## Cricetulus griseus I79_024352 Enoyl-CoA hydratase, mitochondrial [G3IKF1]

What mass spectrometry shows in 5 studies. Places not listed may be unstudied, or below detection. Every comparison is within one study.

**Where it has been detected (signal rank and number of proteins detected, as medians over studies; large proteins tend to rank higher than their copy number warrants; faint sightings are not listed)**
CHO cells — #720 of 1100 (1 study)
CHO-K1GS cells — #1600 of 4700 (1 study)
CHO-K1 cells — #1900 of 4400 (3 studies, 1200 to 2800)

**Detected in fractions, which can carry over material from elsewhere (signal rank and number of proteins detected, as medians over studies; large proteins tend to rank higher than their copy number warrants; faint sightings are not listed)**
CHO cells, subcellular fractions pooled — #800 of 4600 (1 study)